**ZMO0061 Histidine acid phosphatase in Zymomonas mobilis**

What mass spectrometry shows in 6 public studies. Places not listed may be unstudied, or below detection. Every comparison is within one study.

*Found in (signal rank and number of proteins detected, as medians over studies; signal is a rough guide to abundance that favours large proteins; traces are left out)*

  cultured cells — #820 of 1500 (6 studies, 700 to 1100)

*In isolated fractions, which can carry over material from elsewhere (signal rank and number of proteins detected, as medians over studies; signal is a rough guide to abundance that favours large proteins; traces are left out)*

  cultured cells, culture medium — #310 of 1200 (1 study)

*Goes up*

  cell pellets of Zymomonas mobilis ZM4 expressing Caulobacter crescentus glycosyl hydrolase GH3 | cellobiose-adapted growth vs glucose growth | 2.2× (n=3)
  cell pellets of Zymomonas mobilis ZM4 expressing Caulobacter crescentus glycosyl hydrolase GH3 | sucrose-adapted growth vs glucose growth | 1.6× (n=3)

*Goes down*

  Zymomonas mobilis ZM4 cultures grown anaerobically | 50% hydrolysate vs minimal medium | 1.6× (n=3)
  Zymomonas mobilis ZM4 cultures grown anaerobically | 100% hydrolysate vs minimal medium | 2.4× (n=3)